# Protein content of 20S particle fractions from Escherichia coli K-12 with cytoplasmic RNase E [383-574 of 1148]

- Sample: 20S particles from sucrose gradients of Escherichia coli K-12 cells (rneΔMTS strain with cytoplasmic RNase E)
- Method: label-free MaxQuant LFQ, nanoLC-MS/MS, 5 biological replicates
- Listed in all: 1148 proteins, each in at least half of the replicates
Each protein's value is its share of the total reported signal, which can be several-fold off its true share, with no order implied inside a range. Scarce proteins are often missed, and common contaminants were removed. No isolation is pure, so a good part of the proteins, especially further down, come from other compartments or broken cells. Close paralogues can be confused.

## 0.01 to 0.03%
- accB (Biotin carboxyl carrier protein of acetyl-CoA carboxylase)
- add (Adenosine deaminase)
- arcA (Aerobic respiration control protein ArcA)	usual location: cytoplasm
- asd (Aspartate-semialdehyde dehydrogenase)
- atpC (ATP synthase epsilon chain)	usual location: cell inner membrane
- cdd (Cytidine deaminase)
- coaBC (Coenzyme A biosynthesis bifunctional protein CoaBC)
- corA (Magnesium transport protein CorA)	usual location: cell inner membrane
- crp (DNA-binding transcriptional dual regulator CRP)
- cydB (Cytochrome bd-I ubiquinol oxidase subunit 2)	usual location: cell inner membrane
- dacC (D-alanyl-D-alanine carboxypeptidase DacC)	usual location: cell inner membrane
- dapA (4-hydroxy-tetrahydrodipicolinate synthase)	usual location: cytoplasm
- def (Peptide deformylase)
- dkgA (Methylglyoxal reductase DkgA)	usual location: cytoplasm
- dld (Quinone-dependent D-lactate dehydrogenase)	usual location: cell inner membrane
- dnaN (Beta sliding clamp)	usual location: cytoplasm
- dsbA (Thiol:disulfide interchange protein DsbA)	usual location: periplasm
- dxs (1-deoxy-D-xylulose-5-phosphate synthase)
- engB (Probable GTP-binding protein EngB)
- exbB (Biopolymer transport protein ExbB)	usual location: cell inner membrane
- fbp (Fructose-1,6-bisphosphatase class 1)	usual location: cytoplasm
- fmt (Methionyl-tRNA formyltransferase)
- folE (GTP cyclohydrolase 1)
- frdA (Fumarate reductase flavoprotein subunit)	usual location: cell inner membrane
- ftsY (Signal recognition particle receptor FtsY)	usual location: cell inner membrane and cytoplasm
- fur (Ferric uptake regulation protein)	usual location: cytoplasm
- gabD (Succinate-semialdehyde dehydrogenase [NADP(+)] GabD)
- gabT (4-aminobutyrate aminotransferase GabT)
- gadC (Glutamate/gamma-aminobutyrate antiporter)	usual location: cell inner membrane
- galF (UTP--glucose-1-phosphate uridylyltransferase)
- galU (UTP--glucose-1-phosphate uridylyltransferase)
- gatY (D-tagatose-1,6-bisphosphate aldolase subunit GatY)
- gcd (Quinoprotein glucose dehydrogenase)	usual location: cell inner membrane
- glmU (Bifunctional protein GlmU)	usual location: cytoplasm
- glnQ (Glutamine transport ATP-binding protein GlnQ)	usual location: cell inner membrane
- glpK (Glycerol kinase)
- gmk (Guanylate kinase)	usual location: cytoplasm
- gor (Glutathione reductase)	usual location: cytoplasm
- gshB (Glutathione synthetase)
- hchA (Protein/nucleic acid deglycase 1)	usual location: cytoplasm
- hflC (Modulator of FtsH protease HflC)	usual location: cell inner membrane
- hldE (Bifunctional protein HldE)
- hslV (ATP-dependent protease subunit HslV)	usual location: cytoplasm
- iadA (Isoaspartyl dipeptidase)	usual location: cytoplasm
- infA (Translation initiation factor IF-1)	usual location: cytoplasm
- iscU (Iron-sulfur cluster assembly scaffold protein IscU)
- kdsB (3-deoxy-manno-octulosonate cytidylyltransferase)	usual location: cytoplasm
- ldhA (D-lactate dehydrogenase)
- loiP (Metalloprotease LoiP)	usual location: cell outer membrane
- lolB (Outer-membrane lipoprotein LolB)	usual location: cell outer membrane
- lolD (Lipoprotein-releasing system ATP-binding protein LolD)	usual location: cell inner membrane
- lpxT (Lipid A 1-diphosphate synthase)	usual location: cell inner membrane
- luxS (S-ribosylhomocysteine lyase)
- maeA (NAD-dependent malic enzyme)
- maoP (Macrodomain Ori protein)
- menB (1,4-dihydroxy-2-naphthoyl-CoA synthase)
- mpl (UDP-N-acetylmuramate--L-alanyl-gamma-D-glutamyl-meso-2,6-diaminoheptandioate ligase)	usual location: secreted
- mtnN (5'-methylthioadenosine/S-adenosylhomocysteine nucleosidase)
- murA (UDP-N-acetylglucosamine 1-carboxyvinyltransferase)	usual location: cytoplasm
- murE (UDP-N-acetylmuramoyl-L-alanyl-D-glutamate--2,6-diaminopimelate ligase)	usual location: cytoplasm
- murG (UDP-N-acetylglucosamine--N-acetylmuramyl-(pentapeptide) pyrophosphoryl-undecaprenol N-acetylglucosamine transferase)	usual location: cell inner membrane
- nagD (Ribonucleotide monophosphatase NagD)
- narL (Nitrate/nitrite response regulator protein NarL)
- nusB (Transcription antitermination protein NusB)
- ompR (DNA-binding dual transcriptional regulator OmpR)	usual location: cytoplasm
- oppD (Oligopeptide transport ATP-binding protein OppD)	usual location: cell inner membrane
- paeA (Polyamine export protein)	usual location: cell inner membrane
- panB (3-methyl-2-oxobutanoate hydroxymethyltransferase)	usual location: cytoplasm
- pdxB (Erythronate-4-phosphate dehydrogenase)	usual location: cytoplasm
- pepT (Peptidase T)	usual location: cytoplasm
- pgl (6-phosphogluconolactonase)
- pgm (Phosphoglucomutase)	usual location: cytoplasm
- pitA (Low-affinity inorganic phosphate transporter PitA)	usual location: cell inner membrane
- pmbA (Metalloprotease PmbA)	usual location: cytoplasm
- polA (DNA polymerase I)
- prc (Tail-specific protease)	usual location: cell inner membrane
- prmB (Ribosomal protein uL3 glutamine methyltransferase)
- proV (Glycine betaine/proline betaine transport system ATP-binding protein ProV)	usual location: cell inner membrane
- pyrH (Uridylate kinase)	usual location: cytoplasm
- rfbA (Glucose-1-phosphate thymidylyltransferase 1)
- rfbD (dTDP-4-dehydrorhamnose reductase)
- rhlB (ATP-dependent RNA helicase RhlB)	usual location: cytoplasm
- rimO (Ribosomal protein uS12 methylthiotransferase RimO)	usual location: cytoplasm
- rlmJ (Ribosomal RNA large subunit methyltransferase J)
- rnpA (Ribonuclease P protein component)
- rsmA (Ribosomal RNA small subunit methyltransferase A)	usual location: cytoplasm
- rsmE (Ribosomal RNA small subunit methyltransferase E)	usual location: cytoplasm
- rsuA (Ribosomal small subunit pseudouridine synthase A)
- sdhB (Succinate dehydrogenase iron-sulfur subunit)	usual location: cell inner membrane
- secF (Protein translocase subunit SecF)	usual location: cell inner membrane
- slp (Outer membrane protein Slp)	usual location: cell outer membrane
- thyA (Thymidylate synthase)	usual location: cytoplasm
- trmA (tRNA/tmRNA (uracil-C(5))-methyltransferase)
- trmB (tRNA (guanine-N(7)-)-methyltransferase)
- ubiE (Ubiquinone/menaquinone biosynthesis C-methyltransferase UbiE)	usual location: cytoplasm
- uvrA (UvrABC system protein A)	usual location: cytoplasm
- waaF (Lipopolysaccharide heptosyltransferase 2)
- yadG (Uncharacterized ABC transporter ATP-binding protein YadG)
- ybeD (UPF0250 protein YbeD)
- ybiT (Probable ATP-binding protein YbiT)
- yeiP (Elongation factor P-like protein)
- yfeY (Uncharacterized protein YfeY)
- ygaM (Uncharacterized protein YgaM)	usual location: cell inner membrane
- yggL (Uncharacterized protein YggL)
- yhbY (RNA-binding protein YhbY)	usual location: cytoplasm
- yhiI (Uncharacterized protein YhiI)
- yhjJ (Protein YhjJ)	usual location: periplasm
- yicC (Endoribonuclease YicC)

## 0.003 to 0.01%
- aldB (Aldehyde dehydrogenase B)
- artP (Arginine transport ATP-binding protein ArtP)	usual location: cell inner membrane
- bamC (Outer membrane protein assembly factor BamC)	usual location: cell outer membrane
- bamD (Outer membrane protein assembly factor BamD)	usual location: cell outer membrane
- bamE (Outer membrane protein assembly factor BamE)	usual location: cell outer membrane
- bcp (Peroxiredoxin Bcp)
- bglA (6-phospho-beta-glucosidase BglA)
- bglX (Periplasmic beta-glucosidase)	usual location: periplasm
- codA (Cytosine deaminase)
- crl (Sigma factor-binding protein Crl)	usual location: cytoplasm
- cyoB (Cytochrome bo(3) ubiquinol oxidase subunit 1)	usual location: cell inner membrane
- dcp (Dipeptidyl carboxypeptidase)	usual location: cytoplasm
- dnaX (DNA polymerase III subunit tau)
- dusA (tRNA-dihydrouridine(20/20a) synthase)
- fdhE (Protein FdhE)	usual location: cytoplasm
- fdoI (Formate dehydrogenase, cytochrome b556(fdo) subunit)	usual location: cell inner membrane
- folC (Dihydrofolate synthase/folylpolyglutamate synthase)
- folX (Dihydroneopterin triphosphate 2'-epimerase)
- galM (Aldose 1-epimerase)	usual location: cytoplasm
- gcvP (Glycine dehydrogenase (decarboxylating))
- hslR (Heat shock protein 15)
- kdgR (HTH-type transcriptional regulator KdgR)	usual location: cytoplasm
- ldcC (Constitutive lysine decarboxylase)
- ligA (DNA ligase)
- lolC (Lipoprotein-releasing system transmembrane protein LolC)	usual location: cell inner membrane
- lpp (Major outer membrane lipoprotein Lpp)	usual location: cell outer membrane and secreted
- lptF (Lipopolysaccharide export system permease protein LptF)	usual location: cell inner membrane
- lpxA (Acyl-[acyl-carrier-protein]--UDP-N-acetylglucosamine O-acyltransferase)	usual location: cytoplasm
- manA (Mannose-6-phosphate isomerase)	usual location: cytoplasm
- mdtE (Multidrug resistance protein MdtE)	usual location: cell inner membrane
- mglB (D-galactose/methyl-galactoside binding periplasmic protein MglB)	usual location: periplasm
- mlaE (Intermembrane phospholipid transport system permease protein MlaE)	usual location: cell inner membrane
- mnmA (tRNA-specific 2-thiouridylase MnmA)	usual location: cytoplasm
- moaB (Molybdenum cofactor biosynthesis protein B)
- moeA (Molybdopterin molybdenumtransferase)
- mscL (Large-conductance mechanosensitive channel)	usual location: cell inner membrane
- murC (UDP-N-acetylmuramate--L-alanine ligase)	usual location: cytoplasm
- nuoC (NADH-quinone oxidoreductase subunit C/D)	usual location: cytoplasm and cell inner membrane
- pdxJ (Pyridoxine 5'-phosphate synthase)	usual location: cytoplasm
- pepP (Xaa-Pro aminopeptidase)	usual location: cytoplasm
- potB (Spermidine/putrescine transport system permease protein PotB)	usual location: cell inner membrane
- poxB (Pyruvate dehydrogenase [ubiquinone])	usual location: cell inner membrane
- ppiA (Peptidyl-prolyl cis-trans isomerase A)	usual location: periplasm
- pqiC (Intermembrane transport lipoprotein PqiC)	usual location: cell outer membrane
- proA (Gamma-glutamyl phosphate reductase)	usual location: cytoplasm
- pssA (CDP-diacylglycerol--serine O-phosphatidyltransferase PssA)	usual location: cytoplasm and cell inner membrane
- ptsG (PTS system glucose-specific EIICB component)	usual location: cell inner membrane
- ptsH (Phosphocarrier protein HPr)	usual location: cytoplasm
- purR (HTH-type transcriptional repressor PurR)
- purU (Formyltetrahydrofolate deformylase)
- pyrC (Dihydroorotase)
- pyrF (Orotidine 5'-phosphate decarboxylase)
- rfbC (dTDP-4-dehydrorhamnose 3,5-epimerase)
- rlmE (Ribosomal RNA large subunit methyltransferase E)	usual location: cytoplasm
- rlpA (Endolytic peptidoglycan transglycosylase RlpA)	usual location: cell membrane
- rluC (Ribosomal large subunit pseudouridine synthase C)
- rnd (Ribonuclease D)	usual location: cytoplasm
- rseB (Sigma-E factor regulatory protein RseB)	usual location: periplasm
- rsmH (Ribosomal RNA small subunit methyltransferase H)	usual location: cytoplasm
- rsxC (Ion-translocating oxidoreductase complex subunit C)	usual location: cell inner membrane
- sdaA (L-serine dehydratase 1)
- sohB (Probable protease SohB)	usual location: cell inner membrane
- speE (Polyamine aminopropyltransferase)	usual location: cytoplasm
- tatA (Sec-independent protein translocase protein TatA)	usual location: cell inner membrane
- tatB (Sec-independent protein translocase protein TatB)	usual location: cell inner membrane
- tcyJ (L-cystine-binding protein TcyJ)	usual location: periplasm
- tolA (Tol-Pal system protein TolA)	usual location: cell inner membrane
- tolR (Tol-Pal system protein TolR)	usual location: cell inner membrane
- trhP (tRNA hydroxylation protein P)
- tsaC (Threonylcarbamoyl-AMP synthase)	usual location: cytoplasm
- ubiD (3-octaprenyl-4-hydroxybenzoate carboxy-lyase)	usual location: cell membrane
- uup (ATP-binding protein Uup)	usual location: cytoplasm
- wecB (UDP-N-acetylglucosamine 2-epimerase)	usual location: cytoplasm
- wecC (UDP-N-acetyl-D-mannosamine dehydrogenase)
- wecF (TDP-N-acetylfucosamine:lipid II N-acetylfucosaminyltransferase)	usual location: cell inner membrane
- xthA (Exodeoxyribonuclease III)
- yceD (Large ribosomal RNA subunit accumulation protein YceD)
- ycfP (UPF0227 protein YcfP)
- ydgH (Protein YdgH)
- ydjA (Putative NAD(P)H nitroreductase YdjA)
- yebO (Uncharacterized protein YebO)	usual location: cell membrane
- yegH (UPF0053 protein YegH)	usual location: cell membrane
- yfeX (Dye-decolorizing peroxidase YfeX)	usual location: cytoplasm
- yghU (Disulfide-bond oxidoreductase YghU)